**UBFD1 Ubiquitin-like domain-containing protein, Gallus gallus**

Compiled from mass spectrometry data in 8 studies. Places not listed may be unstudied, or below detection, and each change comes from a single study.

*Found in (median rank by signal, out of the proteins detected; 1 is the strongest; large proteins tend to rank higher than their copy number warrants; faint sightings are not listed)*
midbrain | no. 1700 of 5800 (1 study)
liver | no. 1800 of 5300 (1 study)
bursa of Fabricius (Gallus gallus with Reticuloendotheliosis virus) | no. 2200 of 5600 (1 study)
DT40 cells | no. 2100 of 5100 (2 studies, 1500 to 2800)
chondrogenic micromass culture | no. 2900 of 5900 (1 study)
brain | no. 4400 of 6300 (1 study)

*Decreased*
day 15 vs day 1 of chondrogenic culture [chondrogenic micromass cultures from chicken embryonic limb bud chondroprogenitor cells]: 1.7× (n=3)
day 6 vs day 1 of chondrogenic culture [chondrogenic micromass cultures from chicken embryonic limb bud chondroprogenitor cells]: 1.6× (n=3)

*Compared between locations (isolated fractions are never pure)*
migrasomes (collagen) vs cell body [Gallus gallus embryo cells]: 1.4× lower (n=3)
migrasomes (trypsin) vs cell body [Gallus gallus embryo cells]: 1.5× lower (n=2)